# Rattus norvegicus Kng1l1, T-kininogen 2

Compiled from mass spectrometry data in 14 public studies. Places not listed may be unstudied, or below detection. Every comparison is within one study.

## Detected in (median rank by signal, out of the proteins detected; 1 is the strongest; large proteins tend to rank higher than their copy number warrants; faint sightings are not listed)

• cerebrospinal fluid  no. 30 of 730 (2 studies, 28 to 33)
• bronchoalveolar lavage fluid  no. 29 of 470 (1 study)
• blood serum  no. 20 of 110 (1 study)
• blood plasma  no. 29 of 190 (1 study)
• ovary  no. 300 of 2400 (1 study)
• neurointermediate lobe of pituitary  no. 1200 of 7800 (1 study)
• heart left ventricle  no. 690 of 1800 (2 studies, 390 to 990)
• plantaris muscle  no. 650 of 1100 (1 study)
• frontal cortex  no. 1700 of 6700 (1 study)
• nucleus accumbens  no. 1600 of 4600 (1 study)

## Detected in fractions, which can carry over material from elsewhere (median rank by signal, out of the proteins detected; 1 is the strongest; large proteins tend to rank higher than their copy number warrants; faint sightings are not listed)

• blood plasma, depleted of abundant proteins  no. 28 of 190 (1 study)

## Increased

• blood serum of adult rats | Walker 256 tumour-bearing vs healthy control, both sedentary | 9.3-fold (n=5)
• blood serum of adult rats | trained Walker 256 tumour-bearing vs healthy sedentary control | 9.8-fold (n=5)
• heart tissue of rats | 15 days vs day of myocardial infarction, untreated | 6.9-fold (n=3)
• liver of adult female Wistar rats | pregnancy (day 18 of gestation) vs non-pregnant | 1.7-fold (n=7)
• plantaris muscle of adult rats | Walker 256 tumour-bearing vs healthy control, both sedentary | 8.9-fold (n=5)
• plantaris muscle of adult rats | trained Walker 256 tumour-bearing vs healthy sedentary control | 21-fold (n=5)

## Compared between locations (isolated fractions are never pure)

• femoral bone tissue of rats | defect callus with scaffold vs contralateral bone, non-diabetic rats, 21 days | 1.6-fold higher (n=4)
• femoral bone tissue of rats | defect callus with scaffold vs contralateral bone, diabetic rats, 21 days | 1.5-fold higher (n=4)